CHLRE_13g562150v5 – Obg-like ATPase 1, Chlamydomonas reinhardtii

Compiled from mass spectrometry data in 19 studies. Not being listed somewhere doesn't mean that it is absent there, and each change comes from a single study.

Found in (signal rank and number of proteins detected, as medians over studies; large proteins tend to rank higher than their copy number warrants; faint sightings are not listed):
• cultured cells: no. 850 of 2600 (17 studies, middle half 710 to 1000)

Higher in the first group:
• Chlamydomonas reinhardtii cells grown photoautotrophically in TP medium (strains CC-124, CC-125 and CC-4375 IFT46::YFP); high light for 24 h vs normal light: 1.8x (n=12)

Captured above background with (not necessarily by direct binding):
• anti-HA pull-downs from Chlamydomonas reinhardtii cells; HA-tagged uL5 pull-down (chloramphenicol) vs untagged control pull-down: 10x (n=3)
• anti-HA pull-downs from Chlamydomonas reinhardtii cells; HA-tagged uS3 pull-down (chloramphenicol) vs wild-type untagged control pull-down: quantified only in uS3 chloramphenicol (n=3)
• anti-HA pull-downs of plastid ribosomes (uL5c-HA) from Chlamydomonas reinhardtii CC-1690 cells vs anti-HA pull-downs from Chlamydomonas reinhardtii CC-1690 cells without HA-tagged protein; uL5c-HA pull-down vs untagged control, both after 15 min at 40 °C: 6.1x (n=3)